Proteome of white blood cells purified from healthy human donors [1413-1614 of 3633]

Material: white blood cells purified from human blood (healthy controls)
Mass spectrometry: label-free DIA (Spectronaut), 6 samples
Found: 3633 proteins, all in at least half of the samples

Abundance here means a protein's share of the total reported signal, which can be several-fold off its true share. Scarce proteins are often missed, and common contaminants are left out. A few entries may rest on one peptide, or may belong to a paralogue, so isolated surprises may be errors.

WAS, Actin nucleation-promoting factor WAS [P42768]  26 ppm
TRIM21, E3 ubiquitin-protein ligase TRIM21 [P19474]  26 ppm
ELAVL1, ELAV-like protein 1 [Q15717]  26 ppm
VPS26A, Vacuolar protein sorting-associated protein 26A [O75436]  26 ppm
HES1, Transcription factor HES-1 [Q14469]  26 ppm
HNRNPR, Heterogeneous nuclear ribonucleoprotein R [O43390]  26 ppm
MARCKS, Myristoylated alanine-rich C-kinase substrate [P29966]  26 ppm
ARHGAP1, Rho GTPase-activating protein 1 [Q07960]  26 ppm
DOK3, Docking protein 3 [Q7L591]  25 ppm
ROCK1, Rho-associated protein kinase 1 [Q13464]  25 ppm
MGST1, Microsomal glutathione S-transferase 1 [P10620]  25 ppm
ABHD14B, Putative protein-lysine deacylase ABHD14B [Q96IU4]  25 ppm
SMAD2, Mothers against decapentaplegic homolog 2 [Q15796]  25 ppm
SNRNP200, U5 small nuclear ribonucleoprotein 200 kDa helicase [O75643]  25 ppm
FGFR1OP2, FGFR1 oncogene partner 2 [Q9NVK5]  25 ppm
NHLRC2, NHL repeat-containing protein 2 [Q8NBF2]  25 ppm
LDAH, Lipid droplet-associated hydrolase [Q9H6V9]  25 ppm
FBP1, Fructose-1,6-bisphosphatase 1 [P09467]  25 ppm
GP6, Platelet glycoprotein VI [Q9HCN6]  25 ppm
TXNRD1, Thioredoxin reductase 1, cytoplasmic [Q16881]  25 ppm
TMED4, Transmembrane emp24 domain-containing protein 4 [Q7Z7H5]  25 ppm
S100A10, Protein S100-A10 [P60903]  25 ppm
PPCS, Phosphopantothenate--cysteine ligase [Q9HAB8]  25 ppm
PMM2, Phosphomannomutase 2 [O15305]  25 ppm
ALDH6A1, Methylmalonate-semialdehyde/malonate-semialdehyde dehydrogenase [acylating], mitochondrial [Q02252]  25 ppm
TUBB6, Tubulin beta-6 chain [Q9BUF5]  25 ppm
FKBP15, FK506-binding protein 15 [Q5T1M5]  25 ppm
COPS3, COP9 signalosome complex subunit 3 [Q9UNS2]  25 ppm
ARHGAP25, Rho GTPase-activating protein 25 [P42331]  25 ppm
TXNDC5, Thioredoxin domain-containing protein 5 [Q8NBS9]  25 ppm
CD37, Leukocyte antigen CD37 [P11049]  25 ppm
MESD, LRP chaperone MESD [Q14696]  25 ppm
PEF1, Peflin [Q9UBV8]  25 ppm
CRLF3, Cytokine receptor-like factor 3 [Q8IUI8]  25 ppm
EIF3E, Eukaryotic translation initiation factor 3 subunit E [P60228]  25 ppm
SEC62, Translocation protein SEC62 [Q99442]  25 ppm
AGK, Acylglycerol kinase, mitochondrial [Q53H12]  25 ppm
PDE5A, cGMP-specific 3',5'-cyclic phosphodiesterase [O76074]  25 ppm
PFN3, Profilin-3 [P60673]  25 ppm
NAE1, NEDD8-activating enzyme E1 regulatory subunit [Q13564]  25 ppm
SH3GLB2, Endophilin-B2 [Q9NR46]  25 ppm
ABCF1, ATP-binding cassette sub-family F member 1 [Q8NE71]  25 ppm
PEAK3, Protein PEAK3 [Q6ZS72]  25 ppm
TAPBP, Tapasin [O15533]  25 ppm
NT5C, 5'(3')-deoxyribonucleotidase, cytosolic type [Q8TCD5]  25 ppm
VSIR, V-type immunoglobulin domain-containing suppressor of T-cell activation [Q9H7M9]  25 ppm
U2AF2, Splicing factor U2AF 65 kDa subunit [P26368]  24 ppm
SSRP1, FACT complex subunit SSRP1 [Q08945]  24 ppm
RAB35, Ras-related protein Rab-35 [Q15286]  24 ppm
TAF15, TATA-binding protein-associated factor 2N [Q92804]  24 ppm
PRAM1, PML-RARA-regulated adapter molecule 1 [Q96QH2]  24 ppm
NADSYN1, Glutamine-dependent NAD(+) synthetase [Q6IA69]  24 ppm
CA1, Carbonic anhydrase 1 [P00915]  24 ppm
CHD4, Chromodomain-helicase-DNA-binding protein 4 [Q14839]  24 ppm
RAF1, RAF proto-oncogene serine/threonine-protein kinase [P04049]  24 ppm
ACSS1, Acetyl-coenzyme A synthetase 2-like, mitochondrial [Q9NUB1]  24 ppm
A1BG, Alpha-1B-glycoprotein [P04217]  24 ppm
GCLM, Glutamate--cysteine ligase regulatory subunit [P48507]  24 ppm
PSMD11, 26S proteasome non-ATPase regulatory subunit 11 [O00231]  24 ppm
NUP210, Nuclear pore membrane glycoprotein 210 [Q8TEM1]  24 ppm
FKBP4, Peptidyl-prolyl cis-trans isomerase FKBP4 [Q02790]  24 ppm
NUDT21, Cleavage and polyadenylation specificity factor subunit 5 [O43809]  24 ppm
NRAS, GTPase NRas [P01111]  24 ppm
ATP6V1C1, V-type proton ATPase subunit C 1 [P21283]  24 ppm
COX6B1, Cytochrome c oxidase subunit 6B1 [P14854]  24 ppm
NIPSNAP1, Protein NipSnap homolog 1 [Q9BPW8]  24 ppm
ACAA1, 3-ketoacyl-CoA thiolase, peroxisomal [P09110]  24 ppm
EIF4E, Eukaryotic translation initiation factor 4E [P06730]  24 ppm
ACAT2, Acetyl-CoA acetyltransferase, cytosolic [Q9BWD1]  24 ppm
BRCC3, Lys-63-specific deubiquitinase BRCC36 [P46736]  24 ppm
CD2AP, CD2-associated protein [Q9Y5K6]  24 ppm
TTLL12, Tubulin--tyrosine ligase-like protein 12 [Q14166]  24 ppm
DPM1, Dolichol-phosphate mannosyltransferase subunit 1 [O60762]  24 ppm
M6PR, Cation-dependent mannose-6-phosphate receptor [P20645]  24 ppm
RPS5, Small ribosomal subunit protein uS7 [P46782]  24 ppm
SMAP1, Stromal membrane-associated protein 1 [Q8IYB5]  24 ppm
SNAPIN, SNARE-associated protein Snapin [O95295]  24 ppm
AP2A1, AP-2 complex subunit alpha-1 [O95782]  24 ppm
CBX1, Chromobox protein homolog 1 [P83916]  24 ppm
DDX21, Nucleolar RNA helicase 2 [Q9NR30]  24 ppm
AP2A2, AP-2 complex subunit alpha-2 [O94973]  24 ppm
ITGAX, Integrin alpha-X [P20702]  24 ppm
BLVRB, Flavin reductase (NADPH) [P30043]  24 ppm
HGSNAT, Heparan-alpha-glucosaminide N-acetyltransferase [Q68CP4]  24 ppm
RPS6KA3, Ribosomal protein S6 kinase alpha-3 [P51812]  24 ppm
PTDSS1, Phosphatidylserine synthase 1 [P48651]  24 ppm
DPYD, Dihydropyrimidine dehydrogenase [NADP(+)] [Q12882]  23 ppm
FCGR2A, Low affinity immunoglobulin gamma Fc region receptor II-a [P12318]  23 ppm
AHSA1, Activator of 90 kDa heat shock protein ATPase homolog 1 [O95433]  23 ppm
GZMA, Granzyme A [P12544]  23 ppm
RAP1BL, Ras-related protein Rap-1b-like protein [A6NIZ1]  23 ppm
VAMP7, Vesicle-associated membrane protein 7 [P51809]  23 ppm
FGL2, Fibroleukin [Q14314]  23 ppm
UROD, Uroporphyrinogen decarboxylase [P06132]  23 ppm
NECAP2, Adaptin ear-binding coat-associated protein 2 [Q9NVZ3]  23 ppm
GART, Trifunctional purine biosynthetic protein adenosine-3 [P22102]  23 ppm
PHB1, Prohibitin 1 [P35232]  23 ppm
VPS18, Vacuolar protein sorting-associated protein 18 homolog [Q9P253]  23 ppm
CPVL, Probable serine carboxypeptidase CPVL [Q9H3G5]  23 ppm
ALDH4A1, Delta-1-pyrroline-5-carboxylate dehydrogenase, mitochondrial [P30038]  23 ppm
RAP2C, Ras-related protein Rap-2c [Q9Y3L5]  23 ppm
MME, Neprilysin [P08473]  23 ppm
RPLP2, Large ribosomal subunit protein P2 [P05387]  23 ppm
DDX5, Probable ATP-dependent RNA helicase DDX5 [P17844]  23 ppm
CPT1A, Carnitine O-palmitoyltransferase 1, liver isoform [P50416]  23 ppm
IFI35, Interferon-induced 35 kDa protein [P80217]  23 ppm
RRAGC, Ras-related GTP-binding protein C [Q9HB90]  23 ppm
TECR, Very-long-chain enoyl-CoA reductase [Q9NZ01]  23 ppm
USP9X, Ubiquitin carboxyl-terminal hydrolase 9X [Q93008]  23 ppm
UNC45A, Protein unc-45 homolog A [Q9H3U1]  23 ppm
SART3, Spliceosome associated factor 3, U4/U6 recycling protein [Q15020]  23 ppm
TBC1D10C, Carabin [Q8IV04]  23 ppm
IMPA2, Inositol monophosphatase 2 [O14732]  23 ppm
LRRK2, Leucine-rich repeat serine/threonine-protein kinase 2 [Q5S007]  23 ppm
MAP1S, Microtubule-associated protein 1S [Q66K74]  23 ppm
TMEM33, Transmembrane protein 33 [P57088]  23 ppm
POR, NADPH--cytochrome P450 reductase [P16435]  23 ppm
MGAT1, Alpha-1,3-mannosyl-glycoprotein 2-beta-N-acetylglucosaminyltransferase [P26572]  23 ppm
NACA, Nascent polypeptide-associated complex subunit alpha, muscle-specific form [E9PAV3]  23 ppm
DNAJC9, DnaJ homolog subfamily C member 9 [Q8WXX5]  23 ppm
TMED10, Transmembrane emp24 domain-containing protein 10 [P49755]  23 ppm
ATP6V1B2, V-type proton ATPase subunit B, brain isoform [P21281]  23 ppm
PITPNB, Phosphatidylinositol transfer protein beta isoform [P48739]  23 ppm
OGA, Protein O-GlcNAcase [O60502]  23 ppm
FLOT1, Flotillin-1 [O75955]  23 ppm
MAX, Protein max [P61244]  23 ppm
ATP6V0A1, V-type proton ATPase 116 kDa subunit a 1 [Q93050]  23 ppm
ELOVL7, Very long chain fatty acid elongase 7 [A1L3X0]  23 ppm
SMDT1, Essential MCU regulator, mitochondrial [Q9H4I9]  23 ppm
HSPH1, Heat shock protein 105 kDa [Q92598]  23 ppm
CTNNBL1, Beta-catenin-like protein 1 [Q8WYA6]  23 ppm
BCLAF1, Bcl-2-associated transcription factor 1 [Q9NYF8]  23 ppm
SNX1, Sorting nexin-1 [Q13596]  23 ppm
IGHA1, Immunoglobulin heavy constant alpha 1 [P01876]  22 ppm
RPL5, Large ribosomal subunit protein uL18 [P46777]  22 ppm
NDUFS4, NADH dehydrogenase [ubiquinone] iron-sulfur protein 4, mitochondrial [O43181]  22 ppm
RCSD1, CapZ-interacting protein [Q6JBY9]  22 ppm
EIF2S1, Eukaryotic translation initiation factor 2 subunit 1 [P05198]  22 ppm
CZIB, CXXC motif containing zinc binding protein [Q9NWV4]  22 ppm
ANKFY1, Rabankyrin-5 [Q9P2R3]  22 ppm
RPS6KA1, Ribosomal protein S6 kinase alpha-1 [Q15418]  22 ppm
RBP7, Retinoid-binding protein 7 [Q96R05]  22 ppm
SNAP23, Synaptosomal-associated protein 23 [O00161]  22 ppm
GIT2, ARF GTPase-activating protein GIT2 [Q14161]  22 ppm
PIP4K2B, Phosphatidylinositol 5-phosphate 4-kinase type-2 beta [P78356]  22 ppm
C3, Complement C3 [P01024]  22 ppm
EPHB2/EPHA7, Ephrin type-B receptor 2 [P29323]  22 ppm
GIMAP1, GTPase IMAP family member 1 [Q8WWP7]  22 ppm
HK2, Hexokinase-2 [P52789]  22 ppm
EEF1B2, Elongation factor 1-beta [P24534]  22 ppm
CST7, Cystatin-F [O76096]  22 ppm
FAM120A, Constitutive coactivator of PPAR-gamma-like protein 1 [Q9NZB2]  22 ppm
AARS1, Alanine--tRNA ligase, cytoplasmic [P49588]  22 ppm
CELF2, CUGBP Elav-like family member 2 [O95319]  22 ppm
SELENOT, Thioredoxin reductase-like selenoprotein T [P62341]  22 ppm
RPL14, Large ribosomal subunit protein eL14 [P50914]  22 ppm
KLC1, Kinesin light chain 1 [Q07866]  22 ppm
NHERF1, Na(+)/H(+) exchange regulatory cofactor NHE-RF1 [O14745]  22 ppm
DCK, Deoxycytidine kinase [P27707]  22 ppm
ACAA2, 3-ketoacyl-CoA thiolase, mitochondrial [P42765]  22 ppm
OPA1, Dynamin-like GTPase OPA1, mitochondrial [O60313]  22 ppm
CXXC1, CXXC-type zinc finger protein 1 [Q9P0U4]  22 ppm
IGF2R, Cation-independent mannose-6-phosphate receptor [P11717]  22 ppm
PRKAR2A, cAMP-dependent protein kinase type II-alpha regulatory subunit [P13861]  22 ppm
FYN, Tyrosine-protein kinase Fyn [P06241]  22 ppm
PPP3CA, Protein phosphatase 3 catalytic subunit alpha [Q08209]  22 ppm
CNIH4, Protein cornichon homolog 4 [Q9P003]  22 ppm
EPHX1, Epoxide hydrolase 1 [P07099]  22 ppm
GNL1, Guanine nucleotide-binding protein-like 1 [P36915]  21 ppm
PSMB1, Proteasome subunit beta type-1 [P20618]  21 ppm
RAB14, Ras-related protein Rab-14 [P61106]  21 ppm
ACSL4, Long-chain-fatty-acid--CoA ligase 4 [O60488]  21 ppm
PLAA, Phospholipase A-2-activating protein [Q9Y263]  21 ppm
SERPINE2, Glia-derived nexin [P07093]  21 ppm
IMPA1, Inositol monophosphatase 1 [P29218]  21 ppm
PRPSAP1, Phosphoribosyl pyrophosphate synthase-associated protein 1 [Q14558]  21 ppm
SIAE, Sialate O-acetylesterase [Q9HAT2]  21 ppm
RBM25, RNA-binding protein 25 [P49756]  21 ppm
CARS1, Cysteine--tRNA ligase, cytoplasmic [P49589]  21 ppm
PSMD12, 26S proteasome non-ATPase regulatory subunit 12 [O00232]  21 ppm
PARP1, Poly [ADP-ribose] polymerase 1 [P09874]  21 ppm
DAPP1, Dual adapter for phosphotyrosine and 3-phosphotyrosine and 3-phosphoinositide [Q9UN19]  21 ppm
CXCR1/CXCR2, C-X-C chemokine receptor type 1 [P25024]  21 ppm
VMP1, Vacuole membrane protein 1 [Q96GC9]  21 ppm
RTCA, RNA 3'-terminal phosphate cyclase [O00442]  21 ppm
SNX12, Sorting nexin-12 [Q9UMY4]  21 ppm
MANBA, Beta-mannosidase [O00462]  21 ppm
UQCRB, Cytochrome b-c1 complex subunit 7 [P14927]  21 ppm
QARS1, Glutamine--tRNA ligase [P47897]  21 ppm
CIAO2B, Cytosolic iron-sulfur assembly component 2B [Q9Y3D0]  21 ppm
MPST, 3-mercaptopyruvate sulfurtransferase [P25325]  21 ppm
AP3B1, AP-3 complex subunit beta-1 [O00203]  21 ppm
SMIM5, Small integral membrane protein 5 [Q71RC9]  21 ppm
SORT1, Sortilin [Q99523]  21 ppm
ABRAXAS2, BRISC complex subunit Abraxas 2 [Q15018]  21 ppm
RALB, Ras-related protein Ral-B [P11234]  21 ppm
TM9SF2, Transmembrane 9 superfamily member 2 [Q99805]  21 ppm
OPA3, Optic atrophy 3 protein [Q9H6K4]  21 ppm
PRPF40A, Pre-mRNA-processing factor 40 homolog A [O75400]  21 ppm
MYCT1, Myc target protein 1 [Q8N699]  21 ppm
HAGH, Hydroxyacylglutathione hydrolase, mitochondrial [Q16775]  21 ppm
NUP205, Nuclear pore complex protein Nup205 [Q92621]  21 ppm